# Total protein content of untreated human DLD-1 cells with an auxin-inducible GANP degron (1 to 429 of 2576)

GANP (encoded by MCM3AP) is the scaffold subunit of the TREX-2 complex, which docks at the nuclear basket and helps hand mRNA to the export receptor NXF1. In this DLD-1 colorectal cancer line both GANP alleles carry an auxin-inducible degron, and the cells shown here were not given auxin. Whole-cell lysates were measured with TMT labelling.

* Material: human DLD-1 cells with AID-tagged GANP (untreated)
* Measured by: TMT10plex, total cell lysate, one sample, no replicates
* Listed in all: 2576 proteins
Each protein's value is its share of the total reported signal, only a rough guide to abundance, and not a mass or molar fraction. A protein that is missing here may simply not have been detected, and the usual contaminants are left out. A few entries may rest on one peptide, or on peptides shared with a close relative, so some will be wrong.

gene	name	amount (%)
GAPDH	Glyceraldehyde-3-phosphate dehydrogenase	3.1
PKM	Pyruvate kinase PKM	1.8
HSPD1	60 kDa heat shock protein, mitochondrial	1.8
ANXA2	Annexin A2	1.5
ENO1	Alpha-enolase	1.5
HSPA8	Heat shock cognate 71 kDa protein	1.3
PPIA	Peptidyl-prolyl cis-trans isomerase A	1.1
HSP90AA1	Heat shock protein HSP 90-alpha	1.1
HSPA5	Endoplasmic reticulum chaperone BiP	1
AHNAK	Neuroblast differentiation-associated protein AHNAK	0.96
HSP90B1	Endoplasmin	0.89
EEF2	Elongation factor 2	0.88
NPM1	Nucleophosmin	0.84
EEF1A1	Elongation factor 1-alpha 1	0.83
HSP90AB1	Heat shock protein HSP 90-beta	0.78
PLEC	Plectin	0.77
FLNA	Filamin-A	0.71
LMNA	Prelamin-A/C	0.67
ALDOA	Fructose-bisphosphate aldolase A	0.65
PGK1	Phosphoglycerate kinase 1	0.64
P4HB	Protein disulfide-isomerase	0.63
PRDX2	Peroxiredoxin-2	0.57
PDIA3	Protein disulfide-isomerase A3	0.56
HNRNPK	Heterogeneous nuclear ribonucleoprotein K	0.55
PRDX1	Peroxiredoxin-1	0.54
NCL	Nucleolin	0.53
HNRNPM	Heterogeneous nuclear ribonucleoprotein M	0.52
TPI1	Triosephosphate isomerase	0.51
PFN1	Profilin-1	0.5
MYH9	Myosin-9	0.48
HSPE1	10 kDa heat shock protein, mitochondrial	0.48
PPIB	Peptidyl-prolyl cis-trans isomerase B	0.47
HNRNPA2B1	Heterogeneous nuclear ribonucleoproteins A2/B1	0.47
RPL4	Large ribosomal subunit protein uL4	0.44
YWHAZ	14-3-3 protein zeta/delta	0.44
HSPA9	Stress-70 protein, mitochondrial	0.43
AGR2	Anterior gradient protein 2 homolog	0.41
LDHA	L-lactate dehydrogenase A chain	0.41
VCP	Transitional endoplasmic reticulum ATPase	0.41
H4C1	Histone H4	0.4
HNRNPU	Heterogeneous nuclear ribonucleoprotein U	0.4
CLTC	Clathrin heavy chain 1	0.39
CCT2	T-complex protein 1 subunit beta	0.37
PRKDC	DNA-dependent protein kinase catalytic subunit	0.37
RAN	GTP-binding nuclear protein Ran	0.37
HNRNPA1	Heterogeneous nuclear ribonucleoprotein A1	0.36
FLNB	Filamin-B	0.36
HNRNPL	Heterogeneous nuclear ribonucleoprotein L	0.35
CALR	Calreticulin	0.35
MDH2	Malate dehydrogenase, mitochondrial	0.35
CCT8	T-complex protein 1 subunit theta	0.33
DYNC1H1	Cytoplasmic dynein 1 heavy chain 1	0.33
LDHB	L-lactate dehydrogenase B chain	0.32
ATP5F1B	ATP synthase F(1) complex subunit beta, mitochondrial	0.32
LRPPRC	Leucine-rich PPR motif-containing protein, mitochondrial	0.31
CCT4	T-complex protein 1 subunit delta	0.31
HSPB1	Heat shock protein beta-1	0.31
CCT5	T-complex protein 1 subunit epsilon	0.31
VDAC2	Non-selective voltage-gated ion channel VDAC2	0.31
ATP5F1A	ATP synthase F(1) complex subunit alpha, mitochondrial	0.31
RACK1	Small ribosomal subunit protein RACK1	0.3
SPTBN1	Spectrin beta chain, non-erythrocytic 1	0.3
STIP1	Stress-induced-phosphoprotein 1	0.29
NONO	Non-POU domain-containing octamer-binding protein	0.29
RPL3	Large ribosomal subunit protein uL3	0.28
LMNB1	Lamin-B1	0.27
FASN	Fatty acid synthase	0.27
RPL6	Large ribosomal subunit protein eL6	0.27
PHGDH	D-3-phosphoglycerate dehydrogenase	0.26
PARP1	Poly [ADP-ribose] polymerase 1	0.26
YWHAE	14-3-3 protein epsilon	0.26
TCP1	T-complex protein 1 subunit alpha	0.26
RPS3	Small ribosomal subunit protein uS3	0.25
VCL	Vinculin	0.25
UBA1	Ubiquitin-like modifier-activating enzyme 1	0.25
TUBB	Tubulin beta chain	0.25
SFPQ	Splicing factor, proline- and glutamine-rich	0.25
RPL13A	Large ribosomal subunit protein uL13	0.25
RPSA	Small ribosomal subunit protein uS2	0.24
PCNA	Proliferating cell nuclear antigen	0.24
RPS11	Small ribosomal subunit protein uS17	0.24
RPS12	Small ribosomal subunit protein eS12	0.24
RPL7	Large ribosomal subunit protein uL30	0.24
EPRS1	Bifunctional glutamate/proline--tRNA ligase	0.24
CCT7	T-complex protein 1 subunit eta	0.24
CTSD	Cathepsin D	0.24
PGD	6-phosphogluconate dehydrogenase, decarboxylating	0.24
XRCC5	X-ray repair cross-complementing protein 5	0.23
SET	Protein SET	0.23
VDAC1	Non-selective voltage-gated ion channel VDAC1	0.23
PRKCSH	Glucosidase 2 subunit beta	0.23
DSP	Desmoplakin	0.22
TUBA4A	Tubulin alpha-4A chain	0.22
KPNB1	Importin subunit beta-1	0.22
CCT3	T-complex protein 1 subunit gamma	0.22
RPL5	Large ribosomal subunit protein uL18	0.22
RPS3A	Small ribosomal subunit protein eS1	0.22
EEF1G	Elongation factor 1-gamma	0.22
GANAB	Neutral alpha-glucosidase AB	0.21
SLC25A3	Solute carrier family 25 member 3	0.21
SHMT2	Serine hydroxymethyltransferase, mitochondrial	0.21
EIF3A	Eukaryotic translation initiation factor 3 subunit A	0.21
XRCC6	X-ray repair cross-complementing protein 6	0.21
RPS4X	Small ribosomal subunit protein eS4, X isoform	0.21
CANX	Calnexin	0.2
SLC3A2	Amino acid transporter heavy chain SLC3A2	0.2
GPI	Glucose-6-phosphate isomerase	0.2
CFL1	Cofilin-1	0.2
PHB2	Prohibitin-2	0.2
ACTN4	Alpha-actinin-4	0.2
RPS19	Small ribosomal subunit protein eS19	0.2
PDIA4	Protein disulfide-isomerase A4	0.2
RPS2	Small ribosomal subunit protein uS5	0.19
SPTAN1	Spectrin alpha chain, non-erythrocytic 1	0.19
RPL7A	Large ribosomal subunit protein eL8	0.19
TKT	Transketolase	0.19
HSPH1	Heat shock protein 105 kDa	0.19
GSTP1	Glutathione S-transferase P	0.19
RPS25	Small ribosomal subunit protein eS25	0.18
RPL13	Large ribosomal subunit protein eL13	0.18
WDR1	WD repeat-containing protein 1	0.18
RPS9	Small ribosomal subunit protein uS4	0.18
PA2G4	Proliferation-associated protein 2G4	0.18
EZR	Ezrin	0.18
RPL11	Large ribosomal subunit protein uL5	0.17
TRIM28	Transcription intermediary factor 1-beta	0.17
MIF	Macrophage migration inhibitory factor	0.17
MATR3	Matrin-3	0.17
HMGB1	High mobility group protein B1	0.17
UGP2	UTP--glucose-1-phosphate uridylyltransferase	0.17
HNRNPC	Heterogeneous nuclear ribonucleoproteins C1/C2	0.17
YWHAQ	14-3-3 protein theta	0.17
SRSF3	Serine/arginine-rich splicing factor 3	0.17
RPS8	Small ribosomal subunit protein eS8	0.17
KHSRP	Far upstream element-binding protein 2	0.17
DDX5	Probable ATP-dependent RNA helicase DDX5	0.17
MTHFD1	C-1-tetrahydrofolate synthase, cytoplasmic	0.16
ACLY	ATP-citrate synthase	0.16
CCT6A	T-complex protein 1 subunit zeta	0.16
RPL12	Large ribosomal subunit protein uL11	0.16
G6PD	Glucose-6-phosphate 1-dehydrogenase	0.16
PDIA6	Protein disulfide-isomerase A6	0.16
HNRNPAB	Heterogeneous nuclear ribonucleoprotein A/B	0.16
TUFM	Elongation factor Tu, mitochondrial	0.16
PAICS	Bifunctional phosphoribosylaminoimidazole carboxylase/phosphoribosylaminoimidazole succinocarboxamide synthetase	0.16
HSPA4	Heat shock 70 kDa protein 4	0.16
CS	Citrate synthase, mitochondrial	0.16
EEF1D	Elongation factor 1-delta	0.16
YARS1	Tyrosine--tRNA ligase, cytoplasmic	0.16
PHB1	Prohibitin 1	0.15
RPN1	Dolichyl-diphosphooligosaccharide--protein glycosyltransferase subunit 1	0.15
DHX9	ATP-dependent RNA helicase A	0.15
CKAP4	Cytoskeleton-associated protein 4	0.15
TFRC	Transferrin receptor protein 1	0.15
CAP1	Adenylyl cyclase-associated protein 1	0.15
CAPZB	F-actin-capping protein subunit beta	0.15
SRSF1	Serine/arginine-rich splicing factor 1	0.15
RPS15A	Small ribosomal subunit protein uS8	0.14
RPLP0	Large ribosomal subunit protein uL10	0.14
CPOX	Oxygen-dependent coproporphyrinogen-III oxidase, mitochondrial	0.14
ATIC	Bifunctional purine biosynthesis protein ATIC	0.14
RPL19	Large ribosomal subunit protein eL19	0.14
HNRNPA0	Heterogeneous nuclear ribonucleoprotein A0	0.14
RARS1	Arginine--tRNA ligase, cytoplasmic	0.14
SLC2A1	Solute carrier family 2, facilitated glucose transporter member 1	0.13
SLC25A5	ADP/ATP translocase 2	0.13
IDH1	Isocitrate dehydrogenase [NADP] cytoplasmic	0.13
PCBP1	Poly(rC)-binding protein 1	0.13
MYL6	Myosin light polypeptide 6	0.13
RPL8	Large ribosomal subunit protein uL2	0.13
HNRNPA3	Heterogeneous nuclear ribonucleoprotein A3	0.13
RPS6	Small ribosomal subunit protein eS6	0.13
PTBP1	Polypyrimidine tract-binding protein 1	0.13
GLUD1	Glutamate dehydrogenase 1, mitochondrial	0.13
IPO5	Importin-5	0.13
LMNB2	Lamin-B2	0.12
DDX1	ATP-dependent RNA helicase DDX1	0.12
CACYBP	Calcyclin-binding protein	0.12
RPS13	Small ribosomal subunit protein uS15	0.12
RPS18	Small ribosomal subunit protein uS13	0.12
GARS1	Glycine--tRNA ligase	0.12
SSRP1	FACT complex subunit SSRP1	0.12
RPL17	Large ribosomal subunit protein uL22	0.12
JUP	Junction plakoglobin	0.12
CLIC1	Chloride intracellular channel protein 1	0.12
RPL10	Large ribosomal subunit protein uL16	0.12
LGALS3	Galectin-3	0.12
RPL18	Large ribosomal subunit protein eL18	0.12
GART	Trifunctional purine biosynthetic protein adenosine-3	0.11
CTTN	Src substrate cortactin	0.11
HNRNPD	Heterogeneous nuclear ribonucleoprotein D0	0.11
TLN1	Talin-1	0.11
SND1	Staphylococcal nuclease domain-containing protein 1	0.11
IMPDH2	Inosine-5'-monophosphate dehydrogenase 2	0.11
RPL10A	Large ribosomal subunit protein uL1	0.11
PSAT1	Phosphoserine aminotransferase	0.11
CORO1C	Coronin-1C	0.11
RPL28	Large ribosomal subunit protein eL28	0.11
RPL23A	Large ribosomal subunit protein uL23	0.11
TXNDC5	Thioredoxin domain-containing protein 5	0.11
RPL23	Large ribosomal subunit protein uL14	0.11
RPL32	Large ribosomal subunit protein eL32	0.11
RPS5	Small ribosomal subunit protein uS7	0.11
SNRNP200	U5 small nuclear ribonucleoprotein 200 kDa helicase	0.11
FAT1	Protocadherin Fat 1	0.11
ST13	Hsc70-interacting protein	0.11
HNRNPH1	Heterogeneous nuclear ribonucleoprotein H	0.11
KARS1	Lysine--tRNA ligase	0.11
RPL24	Large ribosomal subunit protein eL24	0.11
RPL30	Large ribosomal subunit protein eL30	0.11
RPS7	Small ribosomal subunit protein eS7	0.11
RPS16	Small ribosomal subunit protein uS9	0.1
CDC37	Hsp90 co-chaperone Cdc37	0.1
NASP	Nuclear autoantigenic sperm protein	0.1
IMMT	MICOS complex subunit MIC60	0.1
SEPTIN9	Septin-9	0.1
DPYSL2	Dihydropyrimidinase-related protein 2	0.1
MYOF	Myoferlin	0.1
PTGES3	Prostaglandin E synthase 3	0.1
OLA1	Obg-like ATPase 1	0.1
MCM7	DNA replication licensing factor MCM7	0.1
PEBP1	Phosphatidylethanolamine-binding protein 1	0.099
ATP2A2	Sarcoplasmic/endoplasmic reticulum calcium ATPase 2	0.099
MACROH2A1	Core histone macro-H2A.1	0.099
HYOU1	Hypoxia up-regulated protein 1	0.098
IARS1	Isoleucine--tRNA ligase, cytoplasmic	0.098
RPL27	Large ribosomal subunit protein eL27	0.098
DHX15	ATP-dependent RNA helicase DHX15	0.097
VARS1	Valine--tRNA ligase	0.097
XPO1	Exportin-1	0.097
EIF4A1	Eukaryotic initiation factor 4A-I	0.097
PRDX3	Thioredoxin-dependent peroxide reductase, mitochondrial	0.097
RPS15	Small ribosomal subunit protein uS19	0.097
CBX3	Chromobox protein homolog 3	0.095
RAB7A	Ras-related protein Rab-7a	0.095
RPL22	Large ribosomal subunit protein eL22	0.095
ERH	Enhancer of rudimentary homolog	0.094
TARS1	Threonine--tRNA ligase 1, cytoplasmic	0.093
PTMA	Prothymosin alpha	0.092
CAND1	Cullin-associated NEDD8-dissociated protein 1	0.092
SNRPB	Small nuclear ribonucleoprotein-associated proteins B and B'	0.091
NAP1L4	Nucleosome assembly protein 1-like 4	0.09
EEF1B2	Elongation factor 1-beta	0.09
TPT1	Translationally-controlled tumor protein	0.089
DDX17	Probable ATP-dependent RNA helicase DDX17	0.089
MCM3	DNA replication licensing factor MCM3	0.089
CTNNA1	Catenin alpha-1	0.088
RPL15	Large ribosomal subunit protein eL15	0.088
RPS10	Small ribosomal subunit protein eS10	0.088
ETFB	Electron transfer flavoprotein subunit beta	0.088
ILF3	Interleukin enhancer-binding factor 3	0.088
SUPT16H	FACT complex subunit SPT16	0.087
RPLP2	Large ribosomal subunit protein P2	0.087
S100A10	Protein S100-A10	0.086
RUVBL2	RuvB-like 2	0.086
SMC2	Structural maintenance of chromosomes protein 2	0.086
EIF2S1	Eukaryotic translation initiation factor 2 subunit 1	0.086
PDCD6IP	Programmed cell death 6-interacting protein	0.085
EIF3I	Eukaryotic translation initiation factor 3 subunit I	0.085
SRSF6	Serine/arginine-rich splicing factor 6	0.084
EIF4B	Eukaryotic translation initiation factor 4B	0.084
EIF2S3	Eukaryotic translation initiation factor 2 subunit 3	0.084
CAD	Multifunctional protein CAD	0.084
GCN1	Stalled ribosome sensor GCN1	0.084
RPL18A	Large ribosomal subunit protein eL20	0.084
UGDH	UDP-glucose 6-dehydrogenase	0.084
DSG2	Desmoglein-2	0.083
COPA	Coatomer subunit alpha	0.083
MCM6	DNA replication licensing factor MCM6	0.083
PSMC3	26S proteasome regulatory subunit 6A	0.082
ALDH18A1	Delta-1-pyrroline-5-carboxylate synthase	0.082
NOLC1	Nucleolar and coiled-body phosphoprotein 1	0.082
TXN	Thioredoxin	0.082
PSMD2	26S proteasome non-ATPase regulatory subunit 2	0.081
FH	Fumarate hydratase, mitochondrial	0.081
PUF60	Poly(U)-binding-splicing factor PUF60	0.081
ATP1A1	Sodium/potassium-transporting ATPase subunit alpha-1	0.081
PPA1	Inorganic pyrophosphatase	0.08
HNRNPF	Heterogeneous nuclear ribonucleoprotein F	0.08
FABP5	Fatty acid-binding protein 5	0.08
HNRNPDL	Heterogeneous nuclear ribonucleoprotein D-like	0.08
PSMD1	26S proteasome non-ATPase regulatory subunit 1	0.08
RUVBL1	RuvB-like 1	0.079
CAPN1	Calpain-1 catalytic subunit	0.078
SF3B3	Splicing factor 3B subunit 3	0.077
QARS1	Glutamine--tRNA ligase	0.077
HSD17B4	Peroxisomal multifunctional enzyme type 2	0.077
KTN1	Kinectin	0.077
GOT2	Aspartate aminotransferase, mitochondrial	0.077
NARS1	Asparagine--tRNA ligase, cytoplasmic	0.076
RPL21	Large ribosomal subunit protein eL21	0.076
EFTUD2	116 kDa U5 small nuclear ribonucleoprotein component	0.076
CAPRIN1	Caprin-1	0.075
PSMA6	Proteasome subunit alpha type-6	0.075
EIF3C	Eukaryotic translation initiation factor 3 subunit C	0.075
SSB	Lupus La protein	0.075
PSMC6	26S proteasome regulatory subunit 10B	0.075
DDB1	DNA damage-binding protein 1	0.075
PPL	Periplakin	0.075
HADHA	Trifunctional enzyme subunit alpha, mitochondrial	0.075
PSMC5	26S proteasome regulatory subunit 8	0.075
ARPC1B	Actin-related protein 2/3 complex subunit 1B	0.074
MARS1	Methionine--tRNA ligase, cytoplasmic	0.074
CNN2	Calponin-2	0.074
ACIN1	Apoptotic chromatin condensation inducer in the nucleus	0.073
XRN2	5'-3' exoribonuclease 2	0.073
ITGB1	Integrin beta-1	0.073
HDLBP	Vigilin	0.073
LASP1	LIM and SH3 domain protein 1	0.073
RPS20	Small ribosomal subunit protein uS10	0.073
CTNND1	Catenin delta-1	0.072
NAP1L1	Nucleosome assembly protein 1-like 1	0.072
SMC1A	Structural maintenance of chromosomes protein 1A	0.071
PSMC4	26S proteasome regulatory subunit 6B	0.071
MCM4	DNA replication licensing factor MCM4	0.071
ACTR3	Actin-related protein 3	0.071
EIF3B	Eukaryotic translation initiation factor 3 subunit B	0.071
ADAR	Double-stranded RNA-specific adenosine deaminase	0.07
MCM2	DNA replication licensing factor MCM2	0.07
SEPTIN2	Septin-2	0.07
PSMA7	Proteasome subunit alpha type-7	0.07
DDX46	Probable ATP-dependent RNA helicase DDX46	0.069
PPP2R1A	Serine/threonine-protein phosphatase 2A 65 kDa regulatory subunit A alpha isoform	0.069
PSMA4	Proteasome subunit alpha type-4	0.069
GFPT1	Glutamine--fructose-6-phosphate aminotransferase [isomerizing] 1	0.069
VAPA	Vesicle-associated membrane protein-associated protein A	0.068
RANBP1	Ran-specific GTPase-activating protein	0.068
DARS1	Aspartate--tRNA ligase, cytoplasmic	0.068
TPR	Nucleoprotein TPR	0.068
PSMA1	Proteasome subunit alpha type-1	0.067
HNRNPH3	Heterogeneous nuclear ribonucleoprotein H3	0.067
RPL9	Large ribosomal subunit protein uL6	0.067
EIF4G1	Eukaryotic translation initiation factor 4 gamma 1	0.066
RTCB	RNA-splicing ligase RtcB homolog	0.066
TPP2	Tripeptidyl-peptidase 2	0.066
RBM14	RNA-binding protein 14	0.066
EIF4G2	Eukaryotic translation initiation factor 4 gamma 2	0.065
PRPF8	Pre-mRNA-processing-splicing factor 8	0.065
FBL	rRNA 2'-O-methyltransferase fibrillarin	0.065
EIF4A3	Eukaryotic initiation factor 4A-III	0.065
ACTB	Actin, cytoplasmic 1	0.065
MYO1C	Unconventional myosin-Ic	0.065
PSMC2	26S proteasome regulatory subunit 7	0.064
PDLIM5	PDZ and LIM domain protein 5	0.064
ABCE1	ATP-binding cassette sub-family E member 1	0.064
CSDE1	Cold shock domain-containing protein E1	0.064
ITGB4	Integrin beta-4	0.064
SERPINH1	Serpin H1	0.064
RPS28	Small ribosomal subunit protein eS28	0.063
HNRNPUL2	Heterogeneous nuclear ribonucleoprotein U-like protein 2	0.063
LAP3	Cytosol aminopeptidase	0.063
SRSF7	Serine/arginine-rich splicing factor 7	0.063
ASNS	Asparagine synthetase [glutamine-hydrolyzing]	0.063
SUB1	Activated RNA polymerase II transcriptional coactivator p15	0.062
SLC1A5	Neutral amino acid transporter B(0)	0.062
USO1	General vesicular transport factor p115	0.062
SF3B1	Splicing factor 3B subunit 1	0.062
HADH	Hydroxyacyl-coenzyme A dehydrogenase, mitochondrial	0.062
CTNNB1	Catenin beta-1	0.062
ESYT1	Extended synaptotagmin-1	0.062
SEPTIN7	Septin-7	0.062
HDGF	Hepatoma-derived growth factor	0.061
SMC4	Structural maintenance of chromosomes protein 4	0.061
ALDH7A1	Alpha-aminoadipic semialdehyde dehydrogenase	0.06
MCM5	DNA replication licensing factor MCM5	0.06
RCN1	Reticulocalbin-1	0.06
HUWE1	E3 ubiquitin-protein ligase HUWE1	0.06
ACO2	Aconitate hydratase, mitochondrial	0.06
FKBP4	Peptidyl-prolyl cis-trans isomerase FKBP4	0.06
EEA1	Early endosome antigen 1	0.059
EPCAM	Epithelial cell adhesion molecule	0.059
RBM25	RNA-binding protein 25	0.059
ILF2	Interleukin enhancer-binding factor 2	0.059
RPL31	Large ribosomal subunit protein eL31	0.059
ACAA2	3-ketoacyl-CoA thiolase, mitochondrial	0.058
KIF5B	Kinesin-1 heavy chain	0.058
RSL1D1	Ribosomal L1 domain-containing protein 1	0.058
SNRPD2	Small nuclear ribonucleoprotein Sm D2	0.057
RPL29	Large ribosomal subunit protein eL29	0.057
APEX1	DNA repair nuclease/redox regulator APEX1	0.057
SF3B2	Splicing factor 3B subunit 2	0.057
AHSA1	Activator of 90 kDa heat shock protein ATPase homolog 1	0.056
RPS14	Small ribosomal subunit protein uS11	0.056
FKBP3	Peptidyl-prolyl cis-trans isomerase FKBP3	0.056
ACTR2	Actin-related protein 2	0.056
TUBB4B	Tubulin beta-4B chain	0.055
PSMA5	Proteasome subunit alpha type-5	0.055
FARSB	Phenylalanine--tRNA ligase beta subunit	0.055
DDOST	Dolichyl-diphosphooligosaccharide--protein glycosyltransferase 48 kDa subunit	0.055
KPNA2	Importin subunit alpha-1	0.054
STRAP	Serine-threonine kinase receptor-associated protein	0.054
SOD1	Superoxide dismutase [Cu-Zn]	0.054
EIF2A	Eukaryotic translation initiation factor 2A	0.054
CNDP2	Cytosolic non-specific dipeptidase	0.054
SMC3	Structural maintenance of chromosomes protein 3	0.054
RPLP1	Large ribosomal subunit protein P1	0.054
ROCK2	Rho-associated protein kinase 2	0.054
SNU13	NHP2-like protein 1	0.054
RTRAF	RNA transcription, translation and transport factor protein	0.054
EPS8L2	Epidermal growth factor receptor kinase substrate 8-like protein 2	0.053
ETFA	Electron transfer flavoprotein subunit alpha, mitochondrial	0.053
SSBP1	Single-stranded DNA-binding protein, mitochondrial	0.053
TRA2B	Transformer-2 protein homolog beta	0.053
CNBP	CCHC-type zinc finger nucleic acid binding protein	0.053
SMCHD1	Structural maintenance of chromosomes flexible hinge domain-containing protein 1	0.053
MYL12B	Myosin regulatory light chain 12B	0.053
MISP	Mitotic interactor and substrate of PLK1	0.053
TMPO	c("Lamina-associated polypeptide 2, isoforms beta/gamma	0.052
SYNCRIP	Heterogeneous nuclear ribonucleoprotein Q	0.052
RPA1	Replication protein A 70 kDa DNA-binding subunit	0.052
CDC42	Cell division control protein 42 homolog	0.052
CCAR2	Cell cycle and apoptosis regulator protein 2	0.052
FUBP1	Far upstream element-binding protein 1	0.052
CAPZA1	F-actin-capping protein subunit alpha-1	0.052
LRRC59	Leucine-rich repeat-containing protein 59	0.052
RPL27A	Large ribosomal subunit protein uL15	0.051
SRRM2	Serine/arginine repetitive matrix protein 2	0.051
TOP2A	DNA topoisomerase 2-alpha	0.051
SRRT	Serrate RNA effector molecule homolog	0.051
IPO7	Importin-7	0.051
TARDBP	TAR DNA-binding protein 43	0.051
RPS21	Small ribosomal subunit protein eS21	0.051
FUS	RNA-binding protein FUS	0.05
PRPF19	Pre-mRNA-processing factor 19	0.05
RANGAP1	Ran GTPase-activating protein 1	0.05
PSMD3	26S proteasome non-ATPase regulatory subunit 3	0.05
UPF1	Regulator of nonsense transcripts 1	0.05
CALU	Calumenin	0.049
EIF6	Eukaryotic translation initiation factor 6	0.049

The most abundant proteins are GAPDH, pyruvate kinase, HSP60, annexin A2 and enolase, with HSP70 and HSP90 chaperones, ER folding enzymes (BiP, endoplasmin, PDI) and elongation factors close behind. Nuclear proteins such as nucleophosmin, nucleolin and hnRNPs are also prominent, as is the intestinal secretory protein AGR2.